**Fmnl1 Formin-like protein 1, Mus musculus**

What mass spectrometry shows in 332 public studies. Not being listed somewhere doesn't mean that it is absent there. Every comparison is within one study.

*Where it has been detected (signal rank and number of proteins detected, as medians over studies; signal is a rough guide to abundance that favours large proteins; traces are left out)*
* naive CD4+ T cells  no. 110 of 3500 (4 studies, 62 to 420)
* activated CD4+ T cells  no. 160 of 4600 (2 studies, 150 to 160)
* lymph node T cells  no. 270 of 7000 (1 study)
* γδT17 cells  no. 260 of 6100 (1 study)
* induced regulatory T cells  no. 220 of 3800 (1 study)
* spleen B cells  no. 270 of 5900 (2 studies, 270 to 280)
* dorsal root ganglion macrophages  no. 160 of 1900 (1 study)
* lung neutrophils  no. 240 of 4000 (2 studies, 190 to 280)
* blood basophils  no. 240 of 3700 (1 study)
* natural killer cells  no. 280 of 4600 (1 study)
* B cells  no. 320 of 6000 (3 studies, 210 to 680)
* bone marrow neutrophils  no. 250 of 3700 (4 studies, 130 to 410)
* bone marrow monocytes  no. 290 of 4100 (1 study)
* naive CD8+ T cells  no. 320 of 4700 (2 studies, 300 to 340)
* cytotoxic T cells  no. 380 of 6600 (5 studies, 270 to 440)
* activated B cells  no. 420 of 7800 (2 studies, 330 to 500)
* T cells  no. 350 of 5100 (4 studies, 170 to 520)
* Th2 cells  no. 470 of 7200 (2 studies, 360 to 570)
* activated splenocytes  no. 400 of 5000 (1 study)
* spleen T cells  no. 320 of 3300 (1 study)
* alveolar macrophages  no. 370 of 4000 (1 study)
* CD4+ T cells  no. 460 of 6100 (9 studies, middle half 240 to 580)
* Th17 cells  no. 410 of 4600 (2 studies, 280 to 530)
* preosteoclasts  no. 470 of 5600 (1 study)
* peritoneal exudate cells  no. 440 of 4700 (1 study)
* bone marrow pro/pre-B cells  no. 430 of 4200 (1 study)
* Hoxb8-derived neutrophils  no. 420 of 3900 (1 study)
* AML cells  no. 500 of 5600 (1 study)
* BMA3.1A7 cells  no. 540 of 5500 (1 study)
* monocytic MDSCs  no. 310 of 1900 (1 study)
* CD8+ T cells  no. 590 of 6500 (15 studies, middle half 410 to 810)
* spinal cord macrophages  no. 670 of 8400 (1 study)
* T-cell blasts  no. 480 of 4100 (1 study)
* bone marrow inflammatory monocytes  no. 610 of 6700 (1 study)
* dendritic cells  no. 180 of 560 (1 study)
* synovial fluid  no. 340 of 2000 (1 study)
* blood myeloid cells  no. 620 of 6000 (1 study)
* J774A.1 cells  no. 620 of 5900 (1 study)
* Hoxb8-derived macrophages  no. 550 of 4300 (1 study)
* activated T cells  no. 410 of 2300 (1 study)
* RAW264.7 cells  no. 640 of 5100 (4 studies, 350 to 1000)
* myeloid-derived suppressor cells  no. 170 of 340 (1 study)
* thymus  no. 840 of 7800 (3 studies, 240 to 880)
* blood progenitor cells  no. 870 of 8300 (1 study)
* bone marrow-derived macrophages  no. 610 of 3600 (13 studies, middle half 440 to 820)
* splenic CD4+ T cells  no. 420 of 1700 (1 study)
* femur  no. 840 of 6200 (1 study)
* leukemia stem cells  no. 850 of 6100 (2 studies, 670 to 1000)
* pelvis  no. 850 of 6100 (1 study)
* spleen  no. 870 of 6300 (12 studies, middle half 470 to 1200)
* forearm bone  no. 900 of 6400 (1 study)
* cultured microglia  no. 950 of 7000 (1 study)
* peritoneal mast cells  no. 840 of 4700 (1 study)
* calvaria  no. 870 of 4600 (1 study)
* marginal zone B cells  no. 950 of 4900 (1 study)
* preMegE bone marrow progenitors  no. 880 of 4200 (1 study)
* splenic marginal zone B cells  no. 950 of 4900 (1 study)
* immortalized macrophages  no. 810 of 3400 (2 studies, 720 to 910)
* pre-B cells  no. 770 of 3000 (2 studies, 670 to 870)
* lineage-negative bone marrow cells  no. 910 of 4000 (1 study)
* liver-recruited macrophages  no. 990 of 4600 (1 study)
* bone marrow-derived dendritic cells  no. 790 of 2900 (2 studies, 570 to 1000)
* kidney abscess (Mus musculus with Staphylococcus aureus)  no. 700 of 2100 (1 study)
* mast cells  no. 1200 of 6600 (1 study)
* bone marrow  no. 1100 of 4400 (4 studies, 630 to 1500)
* microglia  no. 1200 of 5600 (10 studies, middle half 1100 to 1500)
* RAW264.7 cells (Mus musculus with Streptococcus suis)  no. 900 of 2800 (1 study)
* MutuDC cells  no. 1400 of 6400 (1 study)
* diaphragm  no. 1400 of 6100 (1 study)
* fetal liver HSPCs  no. 1100 of 3800 (1 study)
* lung tumor  no. 1300 of 5500 (1 study)
* immortalized bone marrow-derived macrophages  no. 1200 of 4400 (5 studies, 800 to 2600)
* osteoclasts  no. 1100 of 3400 (1 study)
* LM3 cells  no. 1400 of 5800 (1 study)
* dentate gyrus  no. 1300 of 4700 (1 study)
* hematopoietic stem cells  no. 1300 of 4900 (2 studies, 720 to 1900)
* hematopoietic progenitor cells  no. 1600 of 6600 (1 study)
* BV-2 cells  no. 1600 of 6000 (5 studies, 1300 to 2300)
* thalamus  no. 1900 of 8800 (1 study)
* bone marrow-derived dendritic cells (Mus musculus with Murine coronavirus)  no. 1000 of 2600 (1 study)
* cortex  no. 1600 of 5400 (2 studies, 480 to 2600)
* prefrontal cortex  no. 1600 of 5600 (4 studies, 1500 to 2100)
* Ba/F3 cells  no. 1600 of 4900 (3 studies, 1100 to 2000)
* IMG microglial cells  no. 2000 of 7700 (2 studies, 1700 to 2300)
* N9 microglia  no. 1800 of 6300 (1 study)
* preCFU-E bone marrow progenitors  no. 1600 of 4400 (1 study)
* bone marrow-derived macrophages (Mus musculus with Mycobacterium avium)  no. 1100 of 2100 (1 study)
* forebrain  no. 2100 of 7600 (1 study)
* macrophages  no. 1800 of 5500 (2 studies, 1200 to 2400)
* muscle  no. 1500 of 3500 (1 study)
* splenic red pulp macrophages  no. 2100 of 6400 (1 study)
* Hoxb8 progenitor cells  no. 1800 of 4800 (1 study)
* abscess interface (Mus musculus with Staphylococcus aureus)  no. 1300 of 2200 (1 study)
* lung  no. 2200 of 5800 (17 studies, middle half 1900 to 2900)
* glomeruli  no. 2900 of 9700 (1 study)
* cerebral cortex  no. 2400 of 6300 (9 studies, middle half 1100 to 2700)
* dorsal root ganglion  no. 2700 of 7900 (3 studies, 2100 to 2800)
* peritoneal macrophages  no. 2500 of 6800 (1 study)
* heart left ventricle  no. 2200 of 5100 (2 studies, 1700 to 2600)
* cortical GFP-negative cells  no. 1900 of 3900 (2 studies, 1600 to 2200)
* sciatic nerve  no. 2500 of 6800 (2 studies, 1900 to 3100)
* brain  no. 2400 of 6000 (28 studies, middle half 2000 to 2800)
* colon epithelial cells  no. 2500 of 6200 (2 studies, 1900 to 3100)
* adipose tissue  no. 2600 of 6500 (1 study)
* hippocampus  no. 2300 of 4900 (29 studies, middle half 1500 to 2700)
* colon  no. 2900 of 7500 (5 studies, 1700 to 4200)
* gonadal white adipocytes  no. 3000 of 7600 (1 study)
* Hoxb8-FL cells  no. 1700 of 2600 (1 study)
* sublingual gland  no. 2200 of 3900 (1 study)
* spinal cord  no. 2700 of 5400 (2 studies, 2200 to 3100)
* cortical neurons  no. 3400 of 8600 (1 study)
* kidney tubules  no. 2700 of 5600 (1 study)
* podocytes  no. 3200 of 7400 (1 study)
* thoracic aorta  no. 3400 of 7900 (1 study)
* striatum  no. 3000 of 6100 (6 studies, 1600 to 4000)
* inhibitory forebrain neurons  no. 2400 of 3800 (1 study)
* midbrain  no. 2800 of 5100 (1 study)
* heart  no. 2700 of 4800 (8 studies, middle half 2200 to 2900)
* cerebellum  no. 3200 of 6600 (5 studies, 1900 to 3800)
* spermatogonia  no. 3400 of 7300 (1 study)
* nucleus accumbens  no. 3000 of 5400 (1 study)
* dentate gyrus granule cell layer  no. 2600 of 3700 (1 study)
* visceral adipose tissue  no. 3900 of 8700 (1 study)
* kidney  no. 3200 of 5900 (14 studies, middle half 2600 to 3700)
* subcutaneous white adipose tissue  no. 3300 of 6100 (3 studies, 3200 to 3500)
* gonadal adipose tissue  no. 3400 of 6400 (1 study)
* left ventricle  no. 3000 of 4800 (3 studies, 1400 to 3400)
* liver  no. 3600 of 6900 (10 studies, middle half 3100 to 4300)
* glomerulus  no. 3500 of 6300 (3 studies, 3300 to 4400)
* brown adipose tissue  no. 3000 of 4700 (3 studies, 1800 to 4100)
* ileum  no. 3500 of 6100 (1 study)
* forebrain excitatory neurons  no. 3200 of 4700 (1 study)
* epididymal white adipose tissue  no. 3500 of 5500 (4 studies, 2700 to 5100)
* subcutaneous adipose tissue  no. 4400 of 8700 (1 study)
* hypothalamus  no. 4100 of 7100 (2 studies)
* mIMCD3 cells  no. 3600 of 5500 (1 study)
* hippocampal neurons  no. 4200 of 7300 (2 studies, 4100 to 4200)
* stomach  no. 4200 of 7100 (1 study)
* cardiomyocytes  no. 3800 of 5800 (2 studies, 3500 to 4000)
* large intestine  no. 4300 of 7300 (1 study)
* primary neurons  no. 4800 of 9200 (1 study)
* embryonic stem cells  no. 4400 of 7200 (1 study)
* embryonic fibroblasts  no. 4600 of 7800 (2 studies, 3900 to 5300)
* cortical astrocytes  no. 4400 of 6500 (1 study)
* kidney glomerulus  no. 5100 of 8800 (1 study)
* intestine  no. 4900 of 8000 (1 study)
* brain endothelial cells  no. 4700 of 7200 (1 study)
* fibroblasts  no. 5300 of 7900 (1 study)

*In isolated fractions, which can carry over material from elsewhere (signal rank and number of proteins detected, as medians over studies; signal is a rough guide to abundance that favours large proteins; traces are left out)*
* splenic dendritic cells, plasma membrane  no. 53 of 1400 (1 study)
* T-cell blasts, T-cell immunological synaptosomes  no. 100 of 3300 (1 study)
* spleen, integral membranes  no. 87 of 2200 (1 study)
* cytotoxic T cells, extracellular vesicles  no. 96 of 1500 (1 study)
* T-cell blasts, exosomes  no. 260 of 3100 (1 study)
* J774 macrophages, light membranes  no. 290 of 3100 (1 study)
* bone marrow, membranes  no. 490 of 8500 (1 study)
* induced regulatory T cells, cell surface  no. 260 of 2400 (1 study)
* RAW264.7 cells, phagosomes  no. 290 of 2800 (1 study)
* bone marrow, cytoplasm  no. 490 of 7300 (1 study)
* M1 myeloid leukemia cells, cell surface  no. 200 of 990 (1 study)
* T cells, extracellular vesicles  no. 180 of 620 (1 study)
* splenic dendritic cells, intracellular compartment  no. 340 of 1500 (1 study)
* bone marrow-derived macrophages, phagosomes  no. 460 of 2100 (1 study)
* bone marrow-derived dendritic cells, phagosomes  no. 480 of 2300 (1 study)
* bone marrow neutrophils, neutrophil extracellular traps  no. 700 of 4600 (1 study)
* cerebral cortex, synaptoneurosomes  no. 1100 of 8600 (1 study)
* bone marrow neutrophils, neutrophil extracellular traps (Mus musculus with SFTS virus)  no. 930 of 4200 (1 study)
* hippocampus, synaptosomes  no. 1300 of 6400 (2 studies, 1000 to 1600)
* hippocampus, cytosol  no. 1600 of 7800 (1 study)
* cerebral cortex, synaptosomes  no. 1400 of 6400 (2 studies, 1100 to 1700)
* cerebral cortex, cytosol  no. 2200 of 8200 (1 study)

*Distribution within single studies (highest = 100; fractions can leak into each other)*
* brain 100, kidney 70, liver 27
* thymus 100, spleen 88, lung 13
* cultured microglia 100, microglia 26, BV-2 cells 21
* brain 100, kidney 92, liver 54
* bone marrow 100, spleen 79, brain 53, lung 51, down to large intestine 19
* sciatic nerve 100, dorsal root ganglion 58, dorsal spinal cord 50, paw skin 25
* fractions of 4T1 cells: small extracellular vesicles 100, blebbisomes 37, motile vesicles 31, large extracellular vesicles 30, down to 2800 g pellet 6

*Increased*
* 4 weeks vs 1 week of age [brain of C57BL/6J mice]: 1.6-fold (n=9)
* high-fat diet vs normal chow diet [interscapular brown adipose tissue of mice]: 1.3-fold (n=4)
* treated vs untreated [distal colon of mice]: 3.1-fold (n=8)
* Ctu1 knockout vs control, both with 50 nM rapamycin [mouse EPP2 pancreatic cancer cells with doxycycline-induced Cas9]: 1.5-fold (n=5)
* Elp3 knockout vs control, both with 50 nM rapamycin [mouse EPP2 pancreatic cancer cells with doxycycline-induced Cas9]: 1.7-fold (n=5)
* 50 nM rapamycin (40 h) vs DMSO in Ctu1 knockout cells [mouse EPP2 pancreatic cancer cells with doxycycline-induced Cas9]: 1.6-fold (n=5)
* RDEB vs wild type, 3-4 weeks old [forepaws of mice]: quantified only in RDEB 4 wk (n=3)
* day 4 neutrophils vs day 0 progenitors, control cells [neutrophils differentiated from mouse Hoxb8 cells for 4 days vs mouse Hoxb8 cell-derived progenitors, before differentiation]: 7.2-fold (n=3)
* liver-specific Uox knockout vs control [kidney of mice with hepatocyte-specific Uox deletion and control mice]: 1.5-fold (n=6)
* CDAHFD vs regular chow [liver of mice]: 2.5-fold (n=6)
* CCl4 vs olive oil control [liver of male C57BL/6 mice]: 1.8-fold (n=3)
* hepatocyte Tsc1 knockout with RagA GTP vs wild type [livers of adult female mice after 24 h fasting]: 1.4-fold (n=4)
* bleomycin vs saline, in Vcan heterozygous mice [lung tissue of mice]: 3.3-fold (n=3)
* monocytic MDSC vs TAM [purified monocytic myeloid-derived suppressor cells differentiated ex vivo from bone marrow of C57BL/6 mice vs ex vivo differentiated bone marrow-derived myeloid cells of C57BL/6 mice cultured in B16F0-MCSF conditioned medium]: 2.4-fold (n=3)
* cerulein-induced acute pancreatitis vs sham [pancreas of mice]: 3.6-fold (n=6)
* treated vs untreated [proximal colon of mice]: 2.7-fold (n=8)
* Pkp2 conditional knockout vs control [right ventricle of mice]: 1.7-fold (n=5)
* imiquimod with vehicle gel vs vehicle gel only [back skin of adult mice]: 1.9-fold (n=6)
* 4 weeks vs 1 week of age [spleen of C57BL/6J mice]: 2.9-fold (n=10)

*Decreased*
* LPS + IL-4 stimulation vs naive [primary B cells from mouse lymph nodes, activated in culture]: 1.9-fold (n=3)
* activated vs naive [primary B cells from mouse lymph nodes]: 2.1-fold (n=3)
* LPS and IL-4 (24 h) vs naive [CD19+ B cells sorted from lymph nodes of adult C57BL/6 mice]: 1.9-fold (n=3)
* anti-CD40 + IL-4 (40 h) vs naive [B cells purified from lymph nodes of adult C57BL/6 mice]: 3.9-fold (n=3)
* anti-IgM (40 h) vs naive [B cells purified from lymph nodes of adult C57BL/6 mice]: 2.9-fold (n=3)
* anti-IgM + anti-CD40 (40 h) vs naive [B cells purified from lymph nodes of adult C57BL/6 mice]: 4.5-fold (n=3)
* anti-IgM + anti-CD40 + IL-4 (40 h) vs naive [B cells purified from lymph nodes of adult C57BL/6 mice]: 5.7-fold (n=3)
* anti-IgM + IL-4 (40 h) vs naive [B cells purified from lymph nodes of adult C57BL/6 mice]: 5.4-fold (n=3)
* leukemia with heterozygous mutant IL7R vs control pro/pre-B cells [sorted CD45-intermediate B220-intermediate IgM-negative pro- and pre-B cell precursors from bone marrow of mice]: 1.6-fold (n=3)
* leukemia with homozygous mutant IL7R vs control pro/pre-B cells [sorted CD45-intermediate B220-intermediate IgM-negative pro- and pre-B cell precursors from bone marrow of mice]: 2.7-fold (n=3)
* CD3/CD28 activation for 24 h vs non-stimulated, empty vector [primary CD4+ T cells from mice transduced with an empty vector]: 2-fold (n=4)
* CD3/CD28 activation for 48 h vs non-stimulated, empty vector [primary CD4+ T cells from mice transduced with an empty vector]: 2.2-fold (n=4)
* CD3/CD28 stimulation for 48 h vs not stimulated, Foxk1 knockout [CD8+ T cells from wild-type mice]: 2.6-fold (n=4)
* Clpp knockout vs control, both with non-targeting siRNA [immortalized mouse embryonic fibroblasts]: quantified only in control (n=3)
* Lonp1 siRNA knockdown (48 h) vs non-targeting siRNA [immortalized mouse embryonic fibroblasts]: quantified only in control (n=3)
* Clpp knockout plus Lonp1 knockdown vs control [immortalized mouse embryonic fibroblasts]: quantified only in control (n=3)
* heterozygous Chchd10 mutant knock-in vs wild type [heart tissue of mice]: 1.4-fold (n=4)
* LPS (24 h) vs untreated [immortalized mouse macrophages (wild type)]: 1.8-fold (n=3)
* LPS (24 h) vs untreated, in MARCKS knockout cells [immortalized mouse macrophages with CRISPR MARCKS knockout]: 1.6-fold (n=3)
* high-fat diet-induced obesity vs chow-fed control [inguinal white adipose tissue of adult male C57BL/6J mice]: 2.1-fold (n=5)
* Slc6a6 (TauT) knockout vs wild type [Lin-negative leukemia stem cells sorted from spleens of leukemic mice]: 1.6-fold (n=5)
* NPLC0393 vs no NPLC0393, both with CCl4 [liver of male C57BL/6 mice]: 1.3-fold (n=3)
* APP NL-G-F knock-in vs wild type, 12 months old [CD11b-positive microglia isolated from cerebrum of mice]: 2.2-fold (n=3)
* 24 h activation with anti-CD3/CD28 vs resting, young mice [naive CD4+ T cells purified from spleens of mice]: 1.9-fold (n=3)
* cold (5 °C) vs thermoneutral (30 °C), 3 weeks [subcutaneous white adipose tissue of male C57BL/6J mice]: 1.5-fold (n=5)

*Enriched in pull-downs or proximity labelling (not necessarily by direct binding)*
* BTLA-OST pull-down vs untagged control pull-down, pervanadate for 30 s [anti-Strep-tag affinity purifications from activated CD4+ effector T cells of mice]: 20-fold (n=3)
* CD5-OST pull-down vs wild-type control pull-down, not stimulated [Strep-Tactin pull-downs from short-term expanded primary CD4+ T cells of mice]: 11-fold (n=3)
* CD5-OST pull-down vs wild-type control pull-down, anti-CD3 and anti-CD4 stimulation for 30 s [Strep-Tactin pull-downs from short-term expanded primary CD4+ T cells of mice]: 11-fold (n=3)
* CD5-OST pull-down vs wild-type control pull-down, anti-CD3 and anti-CD4 stimulation for 120 s [Strep-Tactin pull-downs from short-term expanded primary CD4+ T cells of mice]: 10-fold (n=3)
* CD5-OST pull-down vs wild-type control pull-down, anti-CD3 and anti-CD4 stimulation for 300 s [Strep-Tactin pull-downs from short-term expanded primary CD4+ T cells of mice]: 10-fold (n=3)
* CD2-OST pull-down vs untagged wild-type control, non-stimulated [Strep-Tactin pull-downs from primary CD4+ T cells of mice]: 3.7-fold (n=3)

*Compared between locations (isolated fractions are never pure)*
* MoVes vs small EVs [extracellular vesicles from mouse 4T1 breast cancer cells]: 2.9-fold lower (n=3)
* GFP-positive interneurons vs GFP-negative cells, both from sham mice [Mus musculus]: 4.8-fold lower (n=6)
* kidney vs brain [Mus musculus]: 1.4-fold lower (n=2)
* kidney vs liver, ZT10 [Mus musculus nuclear extract]: quantified only in Kidney ZT10 (n=3)
* abscess vs cortex, 4 days post infection [Mus musculus]: quantified only in Abscess 4 dpi (n=3)
* liver vs brain [Mus musculus]: 3.7-fold lower (n=2)
* liver vs brain [Mus musculus]: 1.9-fold lower (n=2)
* lung vs kidney [Mus musculus]: quantified only in lung (n=3)
* lung vs liver, ZT10 [Mus musculus nuclear extract]: quantified only in Lung ZT10 (n=3)
* sorted mast cells vs total peritoneal exudate cells [Mus musculus]: 1.9-fold lower (n=6)
* preCFU-E vs preMegE, both wild type [Mus musculus]: 2.6-fold lower (n=3)
* TIS vs parental cell lysate [Mus musculus T-cell blasts]: 9.6-fold higher (n=3)
* exosomes vs parental cell lysate [Mus musculus T-cell blasts]: 4.3-fold higher (n=3)
* TIS vs parental cell lysate [Mus musculus T-cell blasts]: 13-fold higher (n=3)
* exosomes vs parental cell lysate [Mus musculus T-cell blasts]: 3.3-fold higher (n=3)

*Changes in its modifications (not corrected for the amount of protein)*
* S1021 phosphorylation (Q9JL26): EPO vs untreated, wild-type JAK2 [mouse Ba/F3 pro-B cells expressing JAK2]: 1.6-fold higher (n=4)
* S1021 phosphorylation (Q9JL26): Ybx1 shRNA knockdown vs non-targeting shRNA [mouse Ba/F3 pro-B cells expressing JAK2 V617F]: quantified only in Ybx1 knockdown (n=4)
* S184 phosphorylation (Q9JL26): JAK2 V617F vs wild-type JAK2, both untreated [mouse Ba/F3 pro-B cells expressing JAK2]: quantified only in V617F untreated (n=4)
* S184 phosphorylation (Q9JL26): EPO vs untreated, wild-type JAK2 [mouse Ba/F3 pro-B cells expressing JAK2]: quantified only in WT EPO (n=4)
* S184 phosphorylation (Q9JL26): ruxolitinib and EPO vs EPO alone, wild-type JAK2 [mouse Ba/F3 pro-B cells expressing JAK2]: 1.6-fold higher (n=4)
* S184 phosphorylation (Q9JL26): Fgfr2 lacking exon 18 overexpression vs GFP [mouse NMuMG mammary epithelial cells stably expressing the indicated construct]: 1.8-fold lower (n=4)
* S184 phosphorylation (Q9JL26): Fgfr2 lacking exon 18 vs full-length Fgfr2 [mouse NMuMG mammary epithelial cells stably expressing the indicated construct]: 1.6-fold lower (n=4)
* T1018 phosphorylation (Q9JL26): EPO vs untreated, wild-type JAK2 [mouse Ba/F3 pro-B cells expressing JAK2]: 3-fold higher (n=4)